== Felis catus NAXD (ATP-dependent (S)-NAD(P)H-hydrate dehydratase) [M3WLC4] ==

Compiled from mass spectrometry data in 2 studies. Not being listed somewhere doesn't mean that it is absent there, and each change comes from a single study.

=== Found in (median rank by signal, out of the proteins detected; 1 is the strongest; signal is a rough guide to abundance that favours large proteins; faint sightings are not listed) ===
* oocytes — #270 of 3200 (1 study)
* connective tissue — #440 of 1800 (1 study)
* skeletal muscle — #720 of 2100 (1 study)